Alkaline nuclease (UL12) in Human herpesvirus 1

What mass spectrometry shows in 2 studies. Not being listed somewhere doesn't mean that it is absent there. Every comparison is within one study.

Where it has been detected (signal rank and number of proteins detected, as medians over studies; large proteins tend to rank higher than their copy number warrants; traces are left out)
monocyte-derived mature dendritic cells (Homo sapiens with Human alphaherpesvirus 1) — no. 160 of 3900 (1 study)
mature monocyte-derived dendritic cells (Homo sapiens with human herpesvirus 1) — no. 160 of 3800 (1 study)
monocyte-derived mature dendritic cells (Homo sapiens with Human alphaherpesvirus 2) — no. 240 of 3900 (1 study)
mature monocyte-derived dendritic cells (Homo sapiens with human herpesvirus 2) — no. 260 of 3800 (1 study)
iPSC-derived neurons (Homo sapiens with Human alphaherpesvirus 1) — no. 900 of 8400 (1 study)

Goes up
HSV-1 (MOI 0.1, 5 days) vs mock infection, in human iPSC-derived (KOLF2.1J) neurons differentiated for 21 days: 23× (n=3)
HSV-1 (MOI 1, 5 days) vs mock infection, in human iPSC-derived (KOLF2.1J) neurons differentiated for 21 days: 26× (n=3)
HSV-1 (MOI 5, 5 days) vs mock infection, in human iPSC-derived (KOLF2.1J) neurons differentiated for 21 days: 22× (n=3)
HSV-1 infection (8 h) vs mock infection, in monocyte-derived mature dendritic cells generated in culture from human blood: quantified only in HSV-1 8 h (n=3)
HSV-2 infection (16 h) vs mock infection, in monocyte-derived mature dendritic cells generated in culture from human blood: quantified only in HSV-2 16 h (n=3)